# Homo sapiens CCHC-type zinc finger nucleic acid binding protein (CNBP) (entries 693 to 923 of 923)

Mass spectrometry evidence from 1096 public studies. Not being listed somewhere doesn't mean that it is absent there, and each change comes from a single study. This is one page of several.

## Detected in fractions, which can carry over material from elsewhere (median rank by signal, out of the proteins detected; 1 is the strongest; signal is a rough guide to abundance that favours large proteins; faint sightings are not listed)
* neuroblastoma xenograft, plasma membrane  #680 of 4500 (1 study)
* 16HBE14o- cells, microvesicles (Homo sapiens with Mycobacteroides abscessus)  #710 of 4500 (1 study)
* HEK293 cells, culture medium  #540 of 2500 (1 study)
* brain microvascular endothelial cells, extracellular vesicles  #580 of 2900 (1 study)
* KU812 cells, RNA-binding proteome  #410 of 1400 (1 study)
* colorectal cancer organoids, culture medium  #690 of 3700 (1 study)
* apoptotic bodies, extracellular vesicles  #540 of 2200 (1 study)
* pancreatic stellate cells, culture medium  #530 of 2100 (1 study)
* SW480 cells, culture medium  #700 of 3700 (2 studies, 500 to 890)
* HEK293 cells, mitochondria  #840 of 5200 (2 studies, 700 to 980)
* LoVo cells, culture medium  #540 of 2100 (1 study)
* COLO 205 cells, culture medium  #560 of 2200 (1 study)
* HEK293F cells, nucleus  #850 of 5100 (1 study)
* MDA-MB-231 cells, nucleus  #810 of 4600 (1 study)
* kidney organoids, extracellular matrix  #720 of 3500 (1 study)
* HCT116 cells, cytoplasm  #710 of 3200 (1 study)
* Caco-2 cells, culture medium  #580 of 2200 (1 study)
* HNSCC cell lines, culture medium  #730 of 3000 (1 study)
* KBM-7 cells, chromatin  #770 of 3200 (1 study)
* HCT116 cells, nucleus  #820 of 3500 (1 study)
* U2OS cells, microtubule-enriched residue  #760 of 2800 (1 study)
* HUVEC, culture medium  #810 of 3100 (1 study)
* NGP cells, plasma membrane  #1100 of 5500 (1 study)
* iPSC-derived cardiac fibroblast matrix, decellularized extracellular matrix  #1100 of 5700 (1 study)
* hippocampus, RIPA buffer extract  #990 of 4200 (1 study)
* IMR-5 cells, plasma membrane  #1100 of 4500 (1 study)
* Jurkat cells, extracellular vesicles  #1100 of 4600 (1 study)
* hippocampus, lysis buffer extract  #1100 of 4300 (1 study)
* K562 cells, NP-40-soluble fraction  #1300 of 5400 (1 study)
* LAPC-4 cells, extracellular vesicles  #1300 of 5600 (1 study)
* ASC52telo cells, extracellular vesicles  #1100 of 3700 (1 study)
* SK-N-BE(2)-C cells, plasma membrane  #1300 of 4900 (1 study)
* HBEC34-KT cells, culture medium  #1500 of 5000 (1 study)
* fibroblasts, organelles (Homo sapiens with Murine respirovirus)  #1800 of 6700 (1 study)
* fibroblasts, organelles  #2000 of 6700 (1 study)
* engineered vascular tissue, soluble extract  #2200 of 8100 (1 study)

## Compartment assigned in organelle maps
* cytosol  NCI-H2009 cells, SGBS adipocytes, iNeurons, A549 cells
* cytosol, including cytoskeleton  HCC827 cells, U251 cells

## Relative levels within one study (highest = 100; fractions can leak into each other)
* haematopoietic and lymphoid cancer cell lines 100, autonomic ganglia cancer cell lines 47, skin cancer cell lines 46, large intestine cancer cell lines 43, down to biliary tract cancer cell lines 28
* HCC1569 cells 100, HCC70 cells 85, HCC1187 cells 78, BT-549 cells 77, down to HCC1954 cells 47
* BT-20 cells 100, HCC1143 cells 95, CAL-51 cells 90, HCC1419 cells 74, down to T47D cells 37
* induced pluripotent stem cells 100, neural progenitor cells 89, cortical neurons 42
* induced pluripotent stem cells 100, embryoid bodies 88, foreskin fibroblasts 53
* REH cells cell surface 100, RS4;11 cells cell surface 87, EBV B lymphoblastoid cells cell surface 40
* KG-1a cells 100, RS4;11 cells 86, KG-1 cells 84, PL-21 cells 84, down to SET-2 cells 13
* KYSE-270 cells 100, SU.86.86 cells 76, COR-L24 cells 52, TT cells 46
* embryonic stem cells 100, 2102Ep cells 89, foreskin fibroblasts 47
* MKN cells 100, NUGC cells 66, HFE cells 38
* HCT116 cells 100, RPE1 cells 68, U2OS cells 66, HEK293T cells 52
* HuH-6 cells 100, HepG2 cells 57, HuH-1 cells 57, Huh7 cells 43, down to SNU-387 cells 16
* MIA PaCa-2 cells 100, SW1990 cells 77, PANC-1 cells 72, Panc 10.05 cells 69, down to AsPC-1 cells 25
* Huh-6 cells 100, HuH-1 cells 57, HepG2 cells 57, Huh7 cells 43, down to SNU-387 cells 16

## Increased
* dBET6-resistant vs parental — human A1847 ovarian cancer cells — 1.5× (n=4)
* thalidomide-degrader-resistant vs parental — human A1847 ovarian cancer cells — 1.6× (n=4)
* gemcitabine (20 nM, 24 h) vs untreated — human A375 melanoma cells — 1.6× (n=3)
* doxycycline-induced EWSR1-FLI1 knockdown vs untreated — human A673 Ewing sarcoma cells with doxycycline-inducible EWSR1-FLI1 shRNA — 1.7× (n=3)
* SARS-CoV-2 infection vs mock — primary human brain astrocytes cultured from healthy cortical tissue — 1.4× (n=3)
* HIV-1 and SARS-CoV-2 co-infection vs mock — primary human brain astrocytes cultured from healthy cortical tissue — 1.5× (n=3)
* EBV infection (2 days) vs uninfected — primary B cells isolated from human peripheral blood and cultured — 1.4× (n=3)
* triple-negative breast tumor vs matched adjacent non-tumor tissue — surgically resected breast tissue from patients with triple-negative breast cancer — 1.7× (n=9)
* RS-35d (20 µM, 24 h) vs DMSO vehicle — human BxPC-3 pancreatic ductal adenocarcinoma cells — 4.9× (n=3)
* SARS-CoV-2 infection (24 h) vs mock — human Calu-3 cells — 1.5× (n=3)
* ancestral SARS-CoV-2 (3 days) vs not infected — human Calu-3 lung adenocarcinoma cells — 2.9× (n=3)
* alpha variant SARS-CoV-2 (3 days) vs not infected — human Calu-3 lung adenocarcinoma cells — 1.9× (n=3)
* ancestral SARS-CoV-2 (7 days) vs not infected — human Calu-3 lung adenocarcinoma cells — 2.1× (n=3)
* cortical organoids (IDMA medium) vs undifferentiated iPSCs — 10-week cortical organoids differentiated from human induced pluripotent stem cells vs human induced pluripotent stem cells (UCLiOO017-A-1 line) — 1.8× (n=3)
* rosiglitazone vs solvent control — adipocytes differentiated in culture from stromal vascular fraction cells of human subcutaneous adipose tissue — 2× (n=7)
* IFNγ vs untreated — human HAP1 wild-type cells — 6.6× (n=3)
* IFNγ vs untreated, in TAP2 knockout cells — human HAP1 TAP2 knockout cells — 1.7× (n=3)
* Httex1 72Q vs Httex1 16Q — urea-soluble insoluble fraction of human HEK293 cells transfected with huntingtin exon 1 constructs — 2.8× (n=3)
* abasic-modified miR-34a vs negative control siRNA — human HEK293T cells — 1.9× (n=5)
* cysteine-free medium vs complete medium (24 h) — human HEK293T cells — 2.2× (n=4)
* MARCHF6 knockout vs non-targeting control — human HEK293T cells — 1.3× (n=3)
* day 8 vs day 0 of neuronal differentiation — H9 human embryonic stem cells differentiating into induced neurons by NGN2 induction — 1.3× (n=2)
* iPSC 201B7 vs parental dermal fibroblasts — human induced pluripotent stem cells 201B7 vs human dermal fibroblasts HDF1388 in culture — 2× (n=3)
* hepatocellular carcinoma tumor vs adjacent non-tumorous liver — immune cell-depleted cell pellets (tumor, hepatocyte and stromal cells) from liver tissue of patients with hepatocellular carcinoma — 2.4× (n=29)
* lung adenocarcinoma vs matched adjacent normal lung — surgically resected lung tissue from lung adenocarcinoma patients — 2.2× (n=22)
* lung tumor vs normal tumor-adjacent tissue — lung tissue of non-small cell lung cancer patients — 2.8× (n=25)
* stimulation (anti-CD3/CD28, IL-12, IL-18, 18 h) vs IL-2 only — IL-2 expanded human MAIT cells isolated from blood and cultured — 1.5× (n=4)
* WEHI-092 (6 h) vs DMSO — human MDA-MB-231 breast cancer cells — 1.6× (n=5)
* IGF1 supplementation vs none, day 5 of differentiation — primary human myotubes differentiated in culture from skeletal muscle myoblasts in serum-free medium — 1.6× (n=4)
* triciribine (24 h) vs DMSO (24 h) — human P12-ICHIKAWA T-cell acute lymphoblastic leukemia cells — 1.4× (n=4)
* 12 h after enzymatic dissociation vs undissociated monolayer — human induced pluripotent stem cell-derived retinal pigment epithelium monolayers — 1.4× (n=3)
* 48 h after enzymatic dissociation vs undissociated monolayer — human induced pluripotent stem cell-derived retinal pigment epithelium monolayers — 1.4× (n=3)
* Sertoli cell only syndrome vs obstructive azoospermia with normal spermatogenesis — formalin-fixed paraffin-embedded testis biopsies from men with azoospermia — 2× (n=9)

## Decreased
* gefitinib (48 h) vs untreated, both with control siRNA — human A431 epidermoid carcinoma cells — 1.4× (n=3)
* actinomycin D + nutlin-3a vs untreated — human A549 lung carcinoma cells (lysate) — 3.8× (n=3)
* bleomycin (60 ug/mL, 72 h) vs DMSO control — human A549 lung adenocarcinoma cells — 1.9× (n=5)
* osteogenic induction for 14 days vs growth medium (day 0), mock control cells — human ASC/TERT1 adipose-derived mesenchymal stem cells carrying an empty vector — 1.8× (n=3)
* bone marrow (immature) reticulocytes vs circulating reticulocytes — human bone marrow reticulocytes vs human circulating reticulocytes isolated from peripheral blood — quantified only in circulating reticulocytes (n=4)
* prototypic OROV BeAn infection vs mock — brain organoids derived from human induced pluripotent stem cells — 3× (n=3)
* day 120 vs day 0 of differentiation — human cerebral organoids derived from stem cells — 1.3× (n=4)
* neurons vs neural progenitor cells — cortical neurons differentiated from human induced pluripotent stem cells vs neural progenitor cells differentiated from human induced pluripotent stem cells — 2.1× (n=6)
* 30 days of differentiation vs undifferentiated stem cells — human neocortex-derived neuroepithelial stem cell cultures — 2.4× (n=3)
* 60 days of differentiation vs undifferentiated stem cells — human neocortex-derived neuroepithelial stem cell cultures — 3.3× (n=3)
* 90 days of differentiation vs undifferentiated stem cells — human neocortex-derived neuroepithelial stem cell cultures — 2.5× (n=3)
* 120 days of differentiation vs undifferentiated stem cells — human neocortex-derived neuroepithelial stem cell cultures — 2.4× (n=2)
* WEHI-092 (10 µM, 6 h) vs DMSO — human DLD-1 colorectal cancer cells — 1.9× (n=5)
* WEHI-092 (6 h) vs DMSO — human DLD-1 colorectal adenocarcinoma cells — 1.9× (n=5)
* Sendai virus (4 h) vs uninfected — human fibroblast cells — 1.3× (n=2)
* Sendai virus (6 h) vs uninfected — human fibroblast cells — 1.3× (n=2)
* chronic heat stress 39 °C for 4 days vs 37 °C, wild type — human HEK293T cells — 1.6× (n=3)
* chronic heat stress 39 °C for 4 days vs 37 °C, Hsp90α knockout — human HEK293T cells — 1.5× (n=3)
* chronic heat stress 39 °C for 4 days vs 37 °C, Hsp90β knockout — human HEK293T cells — 1.6× (n=3)
* DMAC1 knockout vs wild type — human HEK293T cells — 1.6× (n=3)
* MG132 vs DMSO in complete medium — human HEK293T cells — 1.5× (n=4)
* MG132 vs DMSO in cysteine-free medium — human HEK293T cells — 1.7× (n=4)
* 14 days on 2D polystyrene vs day 0 — CD34-positive hematopoietic stem cells from mobilized peripheral blood of healthy donors, expanded in vitro — 3.1× (n=4)
* 14 days on 3D PDMS scaffolds vs day 0 — CD34-positive hematopoietic stem cells from mobilized peripheral blood of healthy donors, expanded in vitro — 2.7× (n=4)
* day 12 of hepatogenic differentiation vs day 0 undifferentiated — human induced pluripotent stem cells undergoing hepatogenic differentiation — 3.8× (n=4)
* day 12 of HC3X differentiation vs day 0 undifferentiated — human induced pluripotent stem cells undergoing hepatogenic differentiation — 4.6× (n=4)
* day 20 of HC3X differentiation vs day 0 undifferentiated — human induced pluripotent stem cells undergoing hepatogenic differentiation — 4.4× (n=4)
* MVA infection (18 h) vs mock-infected — human HFFF-TERT telomerase-immortalised foreskin fibroblasts — 1.4× (n=2)
* miR-940 overexpression vs control pre-miR transfection — human HT-1080 fibrosarcoma cells — 1.7× (n=4)
* ionizing radiation-induced senescence vs proliferating cells — human hTERT RPE-1 retinal pigment epithelial cells — 1.9× (n=4)
* 1 mM FAC with copper vs untreated — human Huh7 hepatoma cells — 1.7× (n=4)
* 10 mM FAC with copper vs untreated — human Huh7 hepatoma cells — 2.4× (n=4)
* 10 mM FAC with copper vs 10 mM FAC alone — human Huh7 hepatoma cells — 1.6× (n=4)
* day 7 vs day 0 of differentiation — human imBMEP-A immortalized bone marrow erythroid progenitor cells — 5.3× (n=8)
* induced hepatocytes vs iPSCs, both control — induced hepatocytes differentiated from human iPSCs in culture vs human induced pluripotent stem cells — 4.1× (n=5)
* Ngn2-induced neurons (18 days) vs hiPSCs — human hiPSC-derived Ngn2-induced neurons vs human hiPSCs — 2.2× (n=2)
* 9 days of differentiation vs undifferentiated iPSCs — human iPSC-derived NGN2-induced glial-free excitatory neurons (igNeurons) differentiated from iPSCs — 2.1× (n=3)
* day 40 neurons vs undifferentiated iPSCs — human iPSC-derived NGN2-induced glial-free excitatory neurons (igNeurons) differentiated from iPSCs — 3.5× (n=3)
* day 7 of neuronal induction vs undifferentiated iPSCs — human iPSC-derived cells carrying doxycycline-inducible NGN2, cultured feeder-free — 1.9× (n=3)
* day 14 of neuronal induction vs undifferentiated iPSCs — human iPSC-derived cells carrying doxycycline-inducible NGN2, cultured feeder-free — 2× (n=3)
* day 17 of differentiation vs day 0 — human induced pluripotent stem cells differentiated into keratinocytes in culture — 1.5× (n=5)
* day 7 of neuronal differentiation vs undifferentiated iPSCs — human KOLF2.1J iPSCs differentiated into neurons in culture — 2× (n=5)
* day 10 of neuronal differentiation vs undifferentiated iPSCs — human KOLF2.1J iPSCs differentiated into neurons in culture — 1.9× (n=5)
* day 14 of neuronal differentiation vs undifferentiated iPSCs — human KOLF2.1J iPSCs differentiated into neurons in culture — 2.7× (n=5)
* day 21 of neuronal differentiation vs undifferentiated iPSCs — human KOLF2.1J iPSCs differentiated into neurons in culture — 3.2× (n=5)
* day 28 of neuronal differentiation vs undifferentiated iPSCs — human KOLF2.1J iPSCs differentiated into neurons in culture — 3.5× (n=5)
* day 5 vs day 0 of doxycycline-induced NGN3 differentiation — human NGN3-inducible iPSC-derived neurons (NGN3m line) differentiated in culture — 1.9× (n=3)
* day 5 vs day 3 of doxycycline-induced NGN3 differentiation — human NGN3-inducible iPSC-derived neurons (NGN3m line) differentiated in culture — 2.5× (n=3)
* day 7 of differentiation vs day 0 iPSCs — human Ff-I01 iPSCs differentiated into hepatocyte-like cells in 2D culture — 2.4× (n=3)
* day 9 of differentiation vs day 0 iPSCs — human Ff-I01 iPSCs differentiated into hepatocyte-like cells in 2D culture — 2× (n=3)
* day 11 of differentiation vs day 0 iPSCs — human Ff-I01 iPSCs differentiated into hepatocyte-like cells in 2D culture — 1.8× (n=3)
* day 13 of differentiation vs day 0 iPSCs — human Ff-I01 iPSCs differentiated into hepatocyte-like cells in 2D culture — 2.8× (n=3); this study has 2 more such comparisons
* PMA vs untreated, in SNORD98-inactivated cells — human K562 cells with SNORD98 gene inactivated — 1.7× (n=4)
* 10-fold excess cysteine vs complete medium (24 h) — human K562 cells — 2× (n=4)
* differentiation day 4 (96 h) vs proliferating myoblasts (day -1) — immortalized human KM155C25 skeletal muscle satellite cells — 1.4× (n=3)
* compound T (48 h) vs DMSO — human LNCaP cells — 1.6× (n=3)
* day 15 of differentiation vs day 0, wild type — human LUHMES cells differentiated towards neurons in culture — 1.7× (n=3)
* TGF-β1 (10 days) vs untreated — human MCF10A cells — 1.3× (n=2)
* FGF2 (24 h) vs control — human MCF-7 breast cancer cells — 3.4× (n=3)
* FGF4 (24 h) vs control — human MCF-7 breast cancer cells — 2.7× (n=3)
* CD44 siRNA knockdown vs control — human MDA-MB-231 breast cancer cells — 1.4× (n=3)
* palbociclib (7 days) vs DMSO, in serum-containing medium — human MDA-MB-231 breast cancer cells — 1.8× (n=2)
* palbociclib (7 days) vs DMSO, serum-free medium for the last 24 h — human MDA-MB-231 breast cancer cells — 1.5× (n=3)
* CPYPP (10 µM, 24 h) vs untreated — human MDA-MB-435 cells — 2.1× (n=2)
* day 120 vs day 40 in hSYN1::dTomato+ neurons — hSYN1::dTomato-positive cells FACS-sorted from telencephalic organoids grown from human H9 dual reporter stem cells — 1.6× (n=3)
* vvDD-IL2 vaccinia virus infection vs mock — human PANC-1 pancreatic carcinoma cells — 4.8× (n=4)
* 500 nM brequinar (7 days) vs DMSO — human PaTu-8902 pancreatic cancer cells — 1.9× (n=3)
* 5 uM brequinar (7 days) vs DMSO — human PaTu-8902 pancreatic cancer cells — 3.2× (n=3)
* compound T (48 h) vs DMSO — human PC3 cells — 1.5× (n=3)
* JNJ-64619178 plus indisulam (96 h) vs DMSO — human PSN1 pancreatic cancer cells — 1.5× (n=8)
* day 3 vs day 0 of neuronal induction, 2D culture — human ReNcell neural stem cells differentiated into neurons — 2.2× (n=2)
* day 8 vs day 0 of neuronal induction, 2D culture — human ReNcell neural stem cells differentiated into neurons — 2.5× (n=2)
* day 18 vs day 0 of neuronal induction, 2D culture — human ReNcell neural stem cells differentiated into neurons — 3.1× (n=2)
* day 18 vs day 0 of neuronal induction, 3D culture — human ReNcell neural stem cells differentiated into neurons — 3× (n=2)
* palbociclib 6 days vs 2 days — human RPE1 cells arrested in G1 with palbociclib — 1.4× (n=3)
* palbociclib alone (enlarged) vs palbociclib plus Torin1 for 6 days — human RPE1 cells arrested in G1 with palbociclib — 1.3× (n=3)
* 10 µM TBBPA vs DMSO (8 days) — in vitro differentiated human SGBS adipocytes — 1.5× (n=4)
* 10 µM TCBPA vs DMSO (8 days) — in vitro differentiated human SGBS adipocytes — 1.7× (n=4)
* retinoic acid (7 days) vs vehicle — human SH-SY5Y neuroblastoma cells — 2× (n=3)
* retinoic acid in 10% FBS for 6 days vs undifferentiated — human SH-SY5Y neuroblastoma cells — 2.1× (n=3)
* retinoic acid then retinoic acid plus TPA in 3% FBS for 6 days vs undifferentiated — human SH-SY5Y neuroblastoma cells — 1.8× (n=3)
* 10-fold excess cysteine vs complete medium (24 h) — human SKBR3 cells — 1.5× (n=3)
* 2 days after wounding vs 1 day after wounding — full-thickness skin biopsies from leg wounds of healthy older adults — 1.6× (n=14)
* 7 days after wounding vs 1 day after wounding — full-thickness skin biopsies from leg wounds of healthy older adults — 1.7× (n=14)
* MZ1-resistant vs parental — human SUM159 breast cancer cells — 1.5× (n=4)
* hypoxia vs normoxia, both at pH 6.4 — human SW1222 colorectal cancer cells — 1.9× (n=3)
* acidic pH 6.4 vs pH 7.4, both in hypoxia — human SW1222 colorectal cancer cells — 2.3× (n=3)
* oxaliplatin vs untreated, both with OGT knockdown — human SW620 colorectal cancer cells — 5.7× (n=3)
* day 60 vs day 40 — intact dorsal forebrain-enriched telencephalic organoids grown from human H9 embryonic stem cells — 1.9× (n=3)
* MVA infection (12 h) vs mock-infected (12 h) — PMA-differentiated human THP-1 macrophages — 1.5× (n=2)
* PMA-differentiated M0 macrophages vs undifferentiated THP-1 monocytes — PMA-differentiated human THP-1 macrophages vs human THP-1 cells — 1.9× (n=3)
* temozolomide for 6 days vs untreated — human U251 glioblastoma cells under continuous temozolomide treatment — 2.7× (n=5)
* DON vs untreated — human U937 promonocytic cells — 1.4× (n=3)
* TBXT-inhibiting DARPin D4 vs control DARPin E3_5, both with non-targeting sgRNA — human UM-Chor1 chordoma cells expressing Cas9 — 2.3× (n=3)
* TA shRNA knockdown vs wild type (10 days) — human WaGa Merkel cell carcinoma cells — 1.6× (n=3)

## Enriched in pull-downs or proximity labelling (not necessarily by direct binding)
* GST-Spike tail (1237-1273) pull-down vs GST alone — glutathione-Sepharose pull-downs from human 293T cell lysate — quantified only in Full tail (n=3)
* RPAP3 BioID vs EGFP BioID, starvation — streptavidin pull-downs of BioID-labelled proteins from human Flp-In T-REx 293 cells — 2.2× (n=3)
* UXT BioID vs EGFP BioID, with FBS — streptavidin pull-downs of BioID-labelled proteins from human Flp-In T-REx 293 cells — 2.2× (n=3)
* UXT BioID vs EGFP BioID, starvation — streptavidin pull-downs of BioID-labelled proteins from human Flp-In T-REx 293 cells — 3.1× (n=3)
* IQGAP3 promoter region 1 DNA pull-down vs control pull-down — biotinylated DNA pull-downs from nuclear extracts of human glioblastoma stem cells — quantified only in promoter region 1 (n=2)
* IQGAP3 promoter region 2 DNA pull-down vs control pull-down — biotinylated DNA pull-downs from nuclear extracts of human glioblastoma stem cells — quantified only in promoter region 2 (n=2)
* HDAC1-FLAG pull-down vs control pull-down — anti-FLAG pull-downs from human HAP1 cells — 2.6× (n=3)
* RPN11-tag pull-down vs untagged wild-type control, both crosslinked — streptavidin pull-downs from human HCT116 cells — 3.4× (n=2)
* UV crosslinked vs non-crosslinked — poly(A) RNA-bound proteins from mitochondria isolated from 4-thiouridine-labelled human HEK293e cells — 82× (n=6)
* Drp1 nanotrap D7 pull-down vs GFP-Trap control — anti-Drp1 nanotrap and GFP-Trap pull-downs from soluble lysates of human HEK293 cells — 2.7× (n=3)
* FLAG-SCRIB pull-down vs control pull-down — anti-FLAG pull-downs from human HEK293T cells — 8.8× (n=9)
* GFP-TDIF short pull-down vs GFP alone — GFP-Trap pull-downs from human HEK293T cells transfected with GFP — quantified only in TDIF short (n=3)
* FLAG-YARS1 pull-down vs FLAG tag alone — anti-FLAG pull-downs from human HEK293T cells transfected with FLAG-tagged YARS1 vs anti-FLAG pull-downs from human HEK293T cells transfected with FLAG tag only — 2.1× (n=3)
* nucleosome pull-down vs empty beads — streptavidin-bead pull-downs from human HEK293T cell lysate — 29× (n=3)
* chromatosome (unmodified H1.2) pull-down vs empty beads — streptavidin-bead pull-downs from human HEK293T cell lysate — 17× (n=3)
* ZNF746 miniTurbo pull-down (DMSO) vs NLS-miniTurbo control — streptavidin pull-downs of biotinylated proteins from human HEK293T cells expressing miniTurbo fusions — quantified only in ZNF746 DMSO (n=3)
* wild-type TTP-APEX2 pull-down vs GFP-APEX2 control — streptavidin pull-downs of APEX2-labelled proteins from doxycycline-induced human HEK293T cells expressing APEX2 fusion constructs — 2× (n=3)
* FLAG-TRAF7 WD40 pull-down vs empty FLAG vector, with Tri1 1-128-Strep co-expressed — anti-FLAG pull-downs from human HEK293T cells co-expressing Tri1 residues 1-128-Strep — 2.6× (n=3)
* biotin-poly(I:C) pull-down vs control beads — streptavidin bead pull-downs from human HEK293T cell lysate — quantified only in poly(I:C) (n=4)
* AKAP2 pull-down vs empty vector pull-down — Strep-Tactin pull-downs from human HEK293T cells — 3.5× (n=3)
* single-stranded DNA oligomer 033 pull-down vs beads only — lysates of interferon-treated, differentiated HBV-replicating HepG2H1.3 cells, pulled down with streptavidin beads — quantified only in ssDNA 033 (n=4)
* single-stranded DNA oligomer 034 pull-down vs beads only — lysates of interferon-treated, differentiated HBV-replicating HepG2H1.3 cells, pulled down with streptavidin beads — quantified only in ssDNA 034 (n=4)
* single-stranded DNA oligomer 035 pull-down vs beads only — lysates of interferon-treated, differentiated HBV-replicating HepG2H1.3 cells, pulled down with streptavidin beads — quantified only in ssDNA 035 (n=4)
* wild-type consensus motif bait vs mutated consensus motif bait — DNA-bait pull-downs from extracts of human acute leukemia cells — 2.4× (n=4)
* FLAG-GFP PPP2R1A pull-down vs FLAG-GFP alone — FLAG-GFP tandem affinity purifications from human MCF10A cells — quantified only in MCF10A PPP2R1A (n=3)
* His6-Max pull-down vs His6-GFP control pull-down — His6-tagged bait pull-downs on m-IMAC columns from human MCF-7 cell lysate — 16× (n=3, technical repeats)
* StcE E447D pull-down vs unenriched lysate — StcE E447D mucin pull-downs from human SK-BR-3 breast cancer cell lysate vs human SK-BR-3 breast cancer cell lysate — 340× (n=3)
* G3BP1-APEX vs NES-APEX pull-down, both with QUMA-1 and arsenate stress — streptavidin pull-downs of APEX-biotinylated proteins from tetracycline-induced human U2OS cells under sodium arsenate stress — 2.8× (n=4)

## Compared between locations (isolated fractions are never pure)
* embryonal carcinoma cells vs foreskin fibroblasts — Homo sapiens — 2× higher (n=3)
* anion exchange late peak vs protein extract — guanidine-HCl extracts of thoracic aortic aneurysm tissue from patients — 5.8× lower (n=4)
* nucleus vs cytosol, resting cells — Homo sapiens CD4+ T cells — 2.2× lower (n=3)
* membrane/organelle fraction vs cytosol, resting cells — Homo sapiens CD4+ T cells — 2.2× lower (n=3)
* embryonic stem cells vs foreskin fibroblasts — Homo sapiens — 2.2× higher (n=3)
* fibroblasts vs iPSCs — Homo sapiens — 1.7× lower (n=3)
* foreskin fibroblasts vs H9 embryonic stem cells — Homo sapiens — 1.4× higher (n=3)
* immortalized HCMEC/D3 cells vs primary HBMVEC — Homo sapiens — 1.5× higher (n=3)
* nuclear fraction vs cytoplasmic fraction — Homo sapiens HEK293F cells — 2.6× lower (n=4)
* HepG2 cells vs PH5CH hepatocytes — Homo sapiens — 2.9× higher (n=3)
* KURAMOCHI vs NIHOVCAR3 cells — Homo sapiens — 1.9× lower (n=6)
* CD44-negative GLAST-negative oligodendrocyte-like cells vs CD44-positive GLAST-positive astrocyte-like cells — sorted cells of the IDH1-mutant astrocytoma-derived line LGG275 after growth factor withdrawal — 1.6× higher (n=3)
* MCF-7 vs HEK293 cells — Homo sapiens — 1.8× higher (n=3)
* hSYN1::dTomato+ neurons vs SOX2::EGFP+ progenitors at day 120 — Homo sapiens — 1.7× lower (n=3)
* ductal organoids vs exocrine tissue — Homo sapiens — 4.6× lower (n=2)
* RS4;11 B-ALL cells vs EBV B lymphoblastoid cells — Homo sapiens cell surface — 2.1× higher (n=3)
* whole adipose tissue vs stromal vascular fraction — Homo sapiens — 1.8× lower (n=7)

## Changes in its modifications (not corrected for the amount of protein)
* K118 acetylation (P62633): HDAC3 knockout with catalytically inactive HDAC3 vs wild type — human HAP1 cells — 1.3× lower (n=3)
* S47 phosphorylation (P62633): 10% serum (10 min) vs untreated — human cardiac myocytes (HCM) in culture — 49× lower (n=4)
* S47 phosphorylation (P62633): 10% serum (10 min) vs untreated — human ML-1 cells — 39× lower (n=4)
* S49 phosphorylation (P62633): 10% serum (10 min) vs untreated — human cardiac myocytes (HCM) in culture — 2.9× lower (n=4)
* S49 phosphorylation (P62633): MRTX1257 (24 h) vs DMSO — human MIA PaCa-2 pancreatic cancer cells — 1.9× higher (n=4)
* Y159 phosphorylation (P62633): 30 min anti-IgM stimulation vs unstimulated, both with DMSO solvent — human BL-2 Burkitt lymphoma cells — 4.2× higher (n=2)